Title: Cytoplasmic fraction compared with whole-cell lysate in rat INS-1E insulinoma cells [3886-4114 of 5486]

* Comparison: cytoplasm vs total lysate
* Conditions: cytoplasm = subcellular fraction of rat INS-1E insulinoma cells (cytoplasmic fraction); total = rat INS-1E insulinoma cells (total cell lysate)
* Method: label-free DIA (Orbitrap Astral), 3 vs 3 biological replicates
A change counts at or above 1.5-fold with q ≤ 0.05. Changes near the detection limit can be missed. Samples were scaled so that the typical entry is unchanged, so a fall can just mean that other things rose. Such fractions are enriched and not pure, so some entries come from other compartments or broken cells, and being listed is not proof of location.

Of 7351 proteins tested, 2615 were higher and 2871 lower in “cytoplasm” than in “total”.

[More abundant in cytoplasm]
Gene	Factor	Same direction in
Fam149b1	1.8x	3/3
Pde11a	1.8x	3/3
Gins1	1.8x	3/3
Psmd14	1.8x	3/3
Lacc1	1.8x	3/3
Fggy	1.8x	3/3
Ppl	1.8x	3/3
Ubr2	1.8x	3/3
Pde4c	1.8x	3/3
Rnaseh2b	1.8x	3/3
Dusp16	1.8x	3/3
Fbxw5	1.8x	3/3
Nt5c3a	1.8x	3/3
Riok3	1.8x	3/3
Rpap2	1.8x	3/3
Cep152	1.8x	3/3
Asb9	1.8x	3/3
Nt5c2	1.8x	3/3
Pank2	1.8x	3/3
Oxr1	1.8x	3/3
Rabgap1l	1.8x	3/3
Elp2	1.8x	3/3
Pcyt2	1.8x	3/3
Wdr45	1.8x	3/3
Hps1	1.8x	3/3
Phka2	1.8x	3/3
Smad4	1.8x	3/3
Psmc2	1.8x	3/3
Bloc1s5	1.8x	3/3
Gmip	1.8x	3/3
Cibar1	1.8x	3/3
Dop1b	1.8x	3/3
Ppp2r3a	1.8x	3/3
Pip5k1c	1.8x	3/3
Ncaph	1.8x	3/3
Fbn1	1.8x	2/2
Prrc1	1.8x	3/3
Cops7b	1.8x	3/3
Dmtn	1.8x	3/3
Gga3	1.8x	3/3
Lsm4	1.8x	3/3
Ipp	1.8x	3/3
Wsb2	1.8x	3/3
Tcp1	1.8x	3/3
C9h2orf69	1.8x	3/3
Ngef	1.8x	3/3
Pde6d	1.8x	3/3
Fam118a	1.8x	3/3
Rbbp9	1.8x	3/3
Sptan1	1.8x	3/3
Eif4a1	1.8x	3/3
Klhl14	1.8x	3/3
Vps51	1.8x	3/3
Lrrc42	1.8x	3/3
Flii	1.8x	3/3
Reps1	1.8x	3/3
Sowahb	1.8x	3/3
Katnbl1	1.8x	3/3
Bloc1s6	1.8x	3/3
Arih1	1.8x	3/3
C2h5orf22	1.8x	3/3
Fam184b	1.8x	3/3
Tecpr1	1.8x	3/3
Stam2	1.8x	3/3
Q5M888	1.8x	3/3
Psmd1	1.8x	3/3
Tjap1	1.8x	3/3
Polr1d	1.8x	3/3
Tbc1d2	1.8x	3/3
Sh3pxd2a	1.8x	3/3
Actr10	1.8x	3/3
Wnk4	1.8x	3/3
Fam184a	1.8x	3/3
Sephs1	1.8x	3/3
Ssh3	1.8x	3/3
Atp6v1e1	1.8x	3/3
Psmd11	1.8x	3/3
Zmiz2	1.8x	3/3
Ptpn23	1.8x	3/3
Nckap1	1.8x	3/3
Nck1	1.8x	3/3
Cyria	1.8x	3/3
Elmo2	1.8x	3/3
Anks1a	1.8x	3/3
Palld	1.8x	3/3
Exoc8	1.8x	3/3
Gan	1.8x	3/3
Tcp11l1	1.8x	3/3
Uevld	1.8x	3/3
Nanp	1.8x	3/3
Rpia	1.8x	3/3
Dpcd	1.8x	3/3
Rictor	1.8x	3/3
Limd1	1.8x	3/3
Espl1	1.8x	3/3
Dnaja4	1.8x	3/3
Pfkfb1	1.8x	3/3
Ripk1	1.8x	3/3
Gmpr2	1.8x	3/3
Plcxd3	1.8x	3/3
Eef2kmt	1.8x	3/3
Dnmbp	1.8x	3/3
Kif12	1.8x	3/3
Ubr1	1.8x	3/3
Dusp8	1.8x	3/3
Rex2l2	1.8x	2/2
Septin10	1.8x	3/3
AABR07028615.1	1.8x	3/3
Rgs10	1.8x	3/3
Etnk1	1.8x	3/3
Nmi	1.8x	3/3
Rtl8a	1.8x	3/3
Poc5	1.8x	3/3
Mob3c	1.8x	3/3
Bltp3a	1.8x	3/3

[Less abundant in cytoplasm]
Gene	Factor	Same direction in
Dhx34	2.8x	2/2
Ess2	2.8x	2/2
Rab11fip1	2.8x	3/3
Exosc7	2.8x	3/3
Esrra	2.8x	3/3
Sall1	2.8x	3/3
Pbx2	2.8x	3/3
Rpl12	2.8x	3/3
Cdkal1	2.8x	2/2
Rab1a	2.8x	3/3
Dgcr6	2.8x	3/3
Lrfn1	2.8x	2/2
Usp31	2.8x	3/3
Slu7	2.8x	3/3
Zfp266	2.8x	3/3
Itsn2	2.8x	3/3
Wdr55	2.8x	3/3
Mtrex	2.8x	3/3
Tada1	2.8x	3/3
Cmss1	2.8x	3/3
Cwc15	2.8x	3/3
Zfp593	2.8x	3/3
Tmem14c	2.8x	3/3
Nop10	2.8x	3/3
Map3k11	2.8x	3/3
Exosc5	2.8x	3/3
Rapgef4	2.8x	3/3
Dhx40	2.8x	3/3
Cnot10	2.8x	3/3
Fam193b	2.8x	3/3
Msantd4	2.8x	3/3
Mcph1	2.7x	3/3
Nelfa	2.7x	3/3
Hltf	2.7x	3/3
Luc7l2	2.7x	3/3
Tet2	2.7x	2/2
Pcf11	2.7x	3/3
Ablim2	2.7x	3/3
Golph3l	2.7x	3/3
Ckap2l	2.7x	3/3
Zmat3	2.7x	3/3
Polr2i	2.7x	3/3
Racgap1	2.7x	3/3
Dock6	2.7x	3/3
Cnot9	2.7x	3/3
Rbm5	2.7x	2/2
Zswim3	2.7x	3/3
Six3	2.7x	3/3
Atp2c2	2.7x	2/2
Ercc6	2.7x	3/3
Usp6nl	2.7x	3/3
Dhx36	2.7x	3/3
Srcin1	2.7x	3/3
Znf865	2.7x	2/2
Mllt11	2.7x	3/3
Ptbp3	2.7x	3/3
Mzt1	2.7x	2/2
Habp4	2.7x	3/3
Ccdc59	2.7x	3/3
Wdr24	2.7x	3/3
Rai2	2.7x	3/3
Tia1	2.7x	3/3
Kif23	2.7x	3/3
Cbfa2t2	2.7x	3/3
Rpl18a	2.7x	3/3
Abcb10	2.7x	3/3
Trim33	2.7x	3/3
Cnot7	2.7x	3/3
Cntnap4	2.7x	3/3
Zhx2	2.7x	2/2
Fam193a	2.7x	3/3
Shroom3	2.7x	3/3
Camk2g	2.7x	3/3
Abhd4	2.7x	3/3
Rpl10-ps14	2.7x	3/3
Yy1	2.7x	3/3
Cep131	2.7x	3/3
Sstr3	2.7x	2/2
Nbl1	2.7x	3/3
Zkscan3	2.7x	3/3
Ptpn9	2.6x	3/3
Jak1	2.6x	3/3
Dnttip1	2.6x	3/3
Cnot8	2.6x	3/3
Snw1	2.6x	3/3
Zfp282	2.6x	2/2
Hint3	2.6x	3/3
Nup54	2.6x	3/3
ENSRNOG00000065597	2.6x	3/3
Smarca2	2.6x	3/3
Adgrg1	2.6x	2/2
Mpp7	2.6x	3/3
Snapc1	2.6x	2/2
Tyk2	2.6x	3/3
Rab3b	2.6x	3/3
Kif2c	2.6x	3/3
Mbnl1	2.6x	3/3
Rrp9	2.6x	3/3
Stau1	2.6x	3/3
Rab35	2.6x	3/3
Rpl15	2.6x	3/3
Tspyl2	2.6x	3/3
Cabin1	2.6x	3/3
Copg1	2.6x	3/3
Zfp446	2.6x	2/2
Serinc1	2.6x	3/3
Ankib1	2.6x	3/3
Cnot1	2.6x	3/3
Exosc6	2.6x	3/3
Pum2	2.6x	3/3
Ctnna1	2.6x	3/3
Syt7	2.6x	3/3
Nxt1	2.6x	3/3
Syt12	2.6x	3/3